**Protein abundance in the human MIO-M1 retinal Müller glial cell line (1 to 563 of 10145)**

MIO-M1 is a spontaneously immortalized cell line derived from human retinal Müller glia, the main supporting glial cells of the retina. The cells were grown in DMEM with fetal bovine serum, serum-starved for 4 hours, and lysed whole for label-free proteome analysis as the unstimulated arm of a serum-stimulation design.

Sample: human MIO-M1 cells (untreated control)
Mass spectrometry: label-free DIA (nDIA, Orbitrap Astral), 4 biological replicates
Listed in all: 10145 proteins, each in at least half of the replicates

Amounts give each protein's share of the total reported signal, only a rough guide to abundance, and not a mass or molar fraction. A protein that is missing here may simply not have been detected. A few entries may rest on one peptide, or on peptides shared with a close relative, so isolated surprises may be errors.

1. H4C1	4.2%
2. EEF1A1	1.8%
3. H2AC4/H2AC25	1.8%
4. ACTB	1.8%
5. ACTA2	1.6%
6. H2BC21	1.3%
7. TUBA1B	0.86%
8. RPS27A	0.84%
9. GAPDH	0.83%
10. H1-3	0.78%
11. PKM	0.77%
12. PPIA	0.72%
13. ANXA2	0.68%
14. HSP90AB1	0.63%
15. VIM	0.61%
16. ENO1	0.56%
17. H3C1	0.5%
18. TUBB4B	0.47%
19. H2BC12L	0.45%
20. TUBB	0.36%
21. RAN	0.36%
22. HSPA8	0.35%
23. PFN1	0.35%
24. YWHAB	0.35%
25. CFL1	0.34%
26. HSPB1	0.34%
27. PRDX1	0.33%
28. LDHA	0.3%
29. ANXA5	0.28%
30. S100A10	0.28%
31. HNRNPA2B1	0.28%
32. TUBA3C/TUBA3D	0.27%
33. ANXA1	0.26%
34. HSPE1	0.26%
35. ALDOA	0.25%
36. RPS13	0.25%
37. PPIB	0.24%
38. FAU	0.24%
39. YWHAZ	0.24%
40. CLIC1	0.24%
41. HSPA1A/HSPA1B	0.23%
42. TXN	0.23%
43. RPL15	0.23%
44. TPI1	0.23%
45. S100A11	0.22%
46. H1-5	0.21%
47. HSPA2	0.2%
48. MYH14	0.2%
49. CALU	0.2%
50. RPLP2	0.2%
51. PRDX6	0.19%
52. TUBB2A	0.19%
53. PGK1	0.19%
54. FLNA	0.19%
55. NPM1	0.18%
56. HSP90AA1	0.18%
57. SLC25A5	0.18%
58. RPS7	0.18%
59. NME2	0.18%
60. STMN2	0.18%
61. CTSD	0.18%
62. ACTN1	0.18%
63. HSPA5	0.18%
64. GSTP1	0.18%
65. HSP90B1	0.18%
66. LGALS1	0.18%
67. RDX	0.17%
68. RPL4	0.17%
69. SERPINH1	0.17%
70. MDH2	0.17%
71. TRAP1	0.16%
72. EIF4A2	0.16%
73. EIF5A	0.16%
74. RPL7A	0.16%
75. RPL18	0.15%
76. HSPD1	0.15%
77. RPL19	0.15%
78. YWHAE	0.14%
79. LDHB	0.14%
80. MYH9	0.14%
81. ARF4	0.14%
82. MYL6	0.14%
83. RPL7	0.14%
84. EEF2	0.14%
85. PRDX4	0.14%
86. UCHL1	0.14%
87. FLNC	0.13%
88. PPIAL4H	0.13%
89. AHNAK	0.13%
90. RPS16	0.13%
91. TPM4	0.13%
92. RPL6	0.13%
93. STMN1	0.13%
94. RPL27A	0.12%
95. RPS25	0.12%
96. RPL14	0.12%
97. ARF3	0.12%
98. FSCN1	0.12%
99. H1-2	0.12%
100. TMSB10	0.12%
101. EEF1G	0.12%
102. GNAI1	0.12%
103. ACTG1	0.12%
104. CLTC	0.12%
105. TAGLN2	0.12%
106. AKR1D1	0.12%
107. HNRNPCL3/HNRNPCL4	0.12%
108. RPS8	0.12%
109. RPS12	0.12%
110. PHGDH	0.11%
111. RPS3	0.11%
112. HSPA9	0.11%
113. RAB3C	0.11%
114. RPL10A	0.11%
115. NQO1	0.11%
116. RPL13A	0.11%
117. RPLP0	0.11%
118. P4HB	0.11%
119. BANF1	0.11%
120. RACK1	0.11%
121. ACTN4	0.11%
122. NCL	0.11%
123. LMNA	0.11%
124. RPS6	0.11%
125. PDIA6	0.11%
126. DDOST	0.1%
127. HNRNPK	0.1%
128. RPS14	0.1%
129. CLIC4	0.1%
130. RPSA	0.1%
131. TAF15	0.1%
132. HNRNPU	0.099%
133. TUBB6	0.099%
134. RPS2	0.098%
135. GANAB	0.098%
136. CANX	0.097%
137. AKR1B1	0.096%
138. HNRNPC	0.095%
139. RCN1	0.095%
140. HMGB1	0.094%
141. TXNDC5	0.094%
142. ATP5F1A	0.094%
143. PDIA3	0.093%
144. TKT	0.093%
145. RNH1	0.093%
146. HNRNPA1	0.093%
147. PCBP2	0.092%
148. PEBP1	0.091%
149. VDAC1	0.091%
150. CALR	0.09%
151. YWHAQ	0.09%
152. CKAP4	0.088%
153. ATP5F1B	0.088%
154. H2AC21	0.088%
155. LAMP2	0.087%
156. VDAC2	0.087%
157. VCL	0.087%
158. RAB1B	0.087%
159. PDIA4	0.086%
160. CCT6A	0.085%
161. RPL28	0.085%
162. RAB7A	0.085%
163. THY1	0.085%
164. CSRP1	0.084%
165. MSN	0.083%
166. EIF4A1	0.083%
167. MYL12B/MYL12A	0.083%
168. CS	0.082%
169. SUB1	0.082%
170. PCBP1	0.082%
171. RPL9	0.082%
172. PRDX2	0.082%
173. EEF1B2	0.081%
174. RPS9	0.081%
175. SLC25A6	0.081%
176. RPL23A	0.081%
177. H2AZ1/H2AZ2	0.08%
178. RPS4X	0.08%
179. CAP1	0.08%
180. HNRNPM	0.08%
181. SRM	0.079%
182. DSTN	0.079%
183. PRDX5	0.079%
184. PHB2	0.078%
185. SOD1	0.078%
186. ARHGDIA	0.078%
187. ANXA6	0.078%
188. LRRC59	0.078%
189. FLNB	0.078%
190. RPL35	0.078%
191. CCT2	0.077%
192. PAICS	0.076%
193. S100A6	0.076%
194. HNRNPH1	0.076%
195. CNN2	0.076%
196. RPS20	0.076%
197. ITGB6	0.076%
198. EEF1D	0.076%
199. ARPC4	0.075%
200. MYOM2	0.075%
201. RPL31	0.074%
202. RPN1	0.074%
203. RPS18	0.074%
204. CRIP2	0.073%
205. CCT8	0.072%
206. LASP1	0.072%
207. PGAM1	0.072%
208. CCT4	0.071%
209. MIF	0.071%
210. RPS24	0.071%
211. DDX5	0.07%
212. CYB5R3	0.07%
213. PRKCSH	0.07%
214. RPS28	0.07%
215. SLC25A3	0.069%
216. PYGM	0.069%
217. RPS3A	0.069%
218. ATP5MG	0.068%
219. HNRNPD	0.068%
220. DDX39A	0.067%
221. ERP29	0.067%
222. ALDOC	0.067%
223. RPLP1	0.067%
224. SSBP1	0.067%
225. PHB1	0.067%
226. VCP	0.067%
227. GNB2	0.067%
228. RPL17	0.067%
229. IQGAP1	0.067%
230. MDH1	0.066%
231. MYL6B	0.066%
232. PABPC1	0.066%
233. HNRNPDL	0.066%
234. TPM3	0.065%
235. AHCY	0.065%
236. SAR1B	0.065%
237. RPL13	0.065%
238. TALDO1	0.065%
239. RPL34	0.065%
240. RPS19	0.065%
241. ENO3	0.064%
242. ILF2	0.064%
243. SH3BGRL3	0.064%
244. PTMS	0.063%
245. DHX9	0.063%
246. PSMA4	0.063%
247. NACA	0.062%
248. CCT3	0.062%
249. DPYSL2	0.062%
250. ARPC5	0.061%
251. PGD	0.061%
252. STIP1	0.061%
253. RTN4	0.06%
254. RPL26	0.06%
255. ST13	0.06%
256. LAMP1	0.059%
257. MYH10	0.058%
258. MT-CO2	0.058%
259. SFPQ	0.058%
260. GSTO1	0.058%
261. RPS26	0.057%
262. COX5B	0.057%
263. KPNB1	0.056%
264. XRCC5	0.056%
265. MARCKS	0.056%
266. TUBB3	0.056%
267. CSTB	0.055%
268. CALML3	0.054%
269. RPL5	0.054%
270. MAP4	0.054%
271. CALM1/CALM2/CALM3	0.054%
272. CACYBP	0.054%
273. TMED9	0.054%
274. SETSIP	0.053%
275. GDI2	0.053%
276. RPL12	0.053%
277. RPL27	0.053%
278. PTBP1	0.053%
279. SEC61B	0.053%
280. PSMA1	0.052%
281. PSMA8	0.052%
282. CAPZB	0.052%
283. RPL38	0.052%
284. SND1	0.052%
285. NME1	0.052%
286. NAP1L1	0.052%
287. RPL24	0.052%
288. HNRNPA3	0.052%
289. ZYX	0.051%
290. YWHAG	0.051%
291. YBX1	0.051%
292. XRCC6	0.051%
293. SYNCRIP	0.051%
294. GLO1	0.051%
295. UBA1	0.051%
296. DAD1	0.05%
297. RPL21	0.05%
298. SRSF4	0.05%
299. CSE1L	0.05%
300. PTGES3	0.05%
301. VDAC3	0.05%
302. HADHB	0.05%
303. SNRPD3	0.05%
304. UBE2V1	0.05%
305. ACOT7	0.05%
306. RAB11B	0.05%
307. MGST1	0.05%
308. PPP2R1A	0.05%
309. TXNDC17	0.05%
310. PSMA5	0.049%
311. SEC61A1	0.049%
312. FKBP1A	0.049%
313. DPYSL3	0.049%
314. RPN2	0.049%
315. PA2G4	0.049%
316. RPL18A	0.049%
317. TMPO	0.049%
318. RPL3	0.049%
319. PSAT1	0.048%
320. TCP1	0.048%
321. PPP1CA	0.048%
322. CAPNS2	0.047%
323. SSB	0.047%
324. DBI	0.047%
325. CORO1C	0.047%
326. S100A13	0.047%
327. MYL9	0.047%
328. PSMB6	0.047%
329. TPD52L2	0.047%
330. ILF3	0.046%
331. RPL23	0.046%
332. DDX3Y	0.046%
333. HMGB3	0.046%
334. BSG	0.046%
335. RPL8	0.046%
336. PSMA3	0.046%
337. RPS15A	0.046%
338. MAT2A	0.046%
339. EIF4H	0.045%
340. H1-4	0.045%
341. COX4I1	0.045%
342. CCT7	0.045%
343. ACTR3	0.045%
344. ATP1A1	0.045%
345. GOT2	0.045%
346. GNAI2	0.045%
347. CD44	0.044%
348. CAPZA1	0.044%
349. MGST2	0.044%
350. NONO	0.044%
351. ATP5PD	0.044%
352. PRDX3	0.044%
353. TMEM167A	0.044%
354. EFTUD2	0.044%
355. ACTR2	0.044%
356. CAND1	0.044%
357. PARK7	0.044%
358. G6PD	0.044%
359. CALD1	0.044%
360. WDR1	0.043%
361. PSMB2	0.043%
362. CBR3	0.043%
363. CNDP2	0.043%
364. RBMX	0.043%
365. TUFM	0.043%
366. RAP1B	0.043%
367. KHSRP	0.043%
368. APRT	0.042%
369. TLN1	0.042%
370. TPM1	0.042%
371. RPL22	0.042%
372. ANP32A	0.042%
373. SARS1	0.042%
374. FDPS	0.042%
375. TUBA1C	0.042%
376. RAD23B	0.042%
377. RPS21	0.042%
378. PRKDC	0.042%
379. RPS11	0.042%
380. SRSF3	0.042%
381. HNRNPL	0.042%
382. HSPH1	0.042%
383. GARS1	0.041%
384. UBE2I	0.041%
385. RAB2A	0.041%
386. DARS1	0.041%
387. CBR1	0.041%
388. H3-7	0.041%
389. APMAP	0.04%
390. SEPTIN2	0.04%
391. SH3BGRL	0.04%
392. RUVBL1	0.04%
393. USP14	0.04%
394. COPZ1	0.04%
395. FKBP10	0.04%
396. SEPTIN11	0.04%
397. UGP2	0.04%
398. CAPZA2	0.04%
399. SRI	0.04%
400. CAVIN1	0.04%
401. CYCS	0.04%
402. TMEM109	0.039%
403. PTMA	0.039%
404. BLVRB	0.039%
405. TMSB4X	0.039%
406. COTL1	0.039%
407. APEX1	0.039%
408. PDAP1	0.039%
409. FASN	0.039%
410. MTHFD1	0.039%
411. HSPA4	0.039%
412. OLA1	0.039%
413. RUVBL2	0.039%
414. RPS17	0.039%
415. RPL29	0.039%
416. CLTCL1	0.038%
417. PGRMC1	0.038%
418. SHMT2	0.038%
419. SEC11A	0.038%
420. LMAN2	0.038%
421. ACLY	0.038%
422. RPL11	0.038%
423. IDH2	0.038%
424. CAPN2	0.038%
425. EIF6	0.038%
426. GPX8	0.038%
427. MACROH2A1	0.037%
428. ATP6V1G2	0.037%
429. CAPN1	0.037%
430. PSMB1	0.037%
431. RPS23	0.037%
432. COPA	0.037%
433. CCT5	0.037%
434. ADH5	0.037%
435. PSMC1	0.037%
436. SSR4	0.037%
437. SNRPN	0.037%
438. CYC1	0.037%
439. CDC42	0.036%
440. ALYREF	0.036%
441. TRIM28	0.036%
442. NAP1L4	0.036%
443. FBLL1	0.036%
444. RHOA	0.036%
445. UGDH	0.036%
446. IARS1	0.036%
447. RPS5	0.036%
448. PRMT1	0.036%
449. FH	0.036%
450. SRSF1	0.035%
451. MYDGF	0.035%
452. LMNB1	0.035%
453. RAB5A	0.035%
454. RPL36	0.035%
455. CAPG	0.035%
456. PLS3	0.035%
457. VAT1	0.035%
458. HMGB2	0.035%
459. SERBP1	0.035%
460. PLEC	0.035%
461. DDX39B	0.035%
462. SEPTIN7	0.035%
463. SNRPD2	0.035%
464. TMCO1	0.035%
465. IDH1	0.035%
466. ARPC1B	0.035%
467. USP5	0.035%
468. PPA1	0.034%
469. GLRX3	0.034%
470. PABPN1	0.034%
471. LCP1	0.034%
472. U2AF2	0.034%
473. NDUFA4	0.034%
474. ELAVL4	0.034%
475. MATR3	0.034%
476. PSMC5	0.034%
477. LGALS3	0.034%
478. SLC3A2	0.034%
479. BLVRA	0.034%
480. VPS35	0.034%
481. EIF3B	0.033%
482. HNRNPA0	0.033%
483. PSMA6	0.033%
484. TAGLN	0.033%
485. PSME1	0.033%
486. ESD	0.033%
487. CKB	0.033%
488. CTSB	0.033%
489. HYOU1	0.032%
490. VAPA	0.032%
491. IPO7	0.032%
492. MERTK	0.032%
493. RRBP1	0.032%
494. RPL35A	0.032%
495. HDGF	0.032%
496. HSD17B12	0.032%
497. CD59	0.032%
498. SF3B3	0.032%
499. GPI	0.032%
500. LMAN1	0.032%
501. MTPN	0.032%
502. SURF4	0.032%
503. SEPTIN9	0.032%
504. AK1	0.032%
505. DDT	0.032%
506. TXNRD1	0.031%
507. DDX17	0.031%
508. PSMD11	0.031%
509. TMEM43	0.031%
510. PAFAH1B3	0.031%
511. ESYT1	0.031%
512. CORO1B	0.031%
513. ERP44	0.031%
514. ANP32B	0.031%
515. RANBP1	0.031%
516. TSN	0.031%
517. PEPD	0.031%
518. SEC22B	0.03%
519. ATP5PO	0.03%
520. EIF3G	0.03%
521. HDLBP	0.03%
522. EIF3C	0.03%
523. CRABP2	0.03%
524. UQCRC1	0.03%
525. PAFAH1B2	0.03%
526. CAV1	0.03%
527. DYNC1H1	0.03%
528. ATP1A2	0.03%
529. PSMD2	0.03%
530. FKBP9	0.03%
531. SNRPA	0.03%
532. ACTR1A	0.03%
533. MAPRE1	0.03%
534. EZR	0.03%
535. TMA7B	0.03%
536. CCT6B	0.03%
537. NPEPPS	0.03%
538. EIF4G1	0.03%
539. ETFA	0.03%
540. COX5A	0.03%
541. IMPDH2	0.03%
542. PFDN6	0.03%
543. DBN1	0.029%
544. ACP1	0.029%
545. RPL30	0.029%
546. EIF3J	0.029%
547. MGST3	0.029%
548. CBX3	0.029%
549. SNRPE	0.029%
550. HLA-A	0.029%
551. ITGB1	0.029%
552. RPS10	0.029%
553. CAPRIN1	0.029%
554. ATIC	0.029%
555. SPTAN1	0.029%
556. LSM3	0.029%
557. JPT2	0.028%
558. ARPC2	0.028%
559. DHCR24	0.028%
560. CNN3	0.028%
561. YARS1	0.028%
562. EIF4B	0.028%
563. LRPPRC	0.028%

Histones, cytoplasmic actin, tubulins, translation elongation factor 1-alpha and glycolytic enzymes such as GAPDH, pyruvate kinase PKM and enolase dominate the most abundant proteins, as expected for cultured cells. Vimentin, smooth muscle actin, annexins A1, A2 and A5 and S100A10/S100A11 also rank highly, which fits the mesenchymal-like cytoskeleton that Müller glia acquire in culture.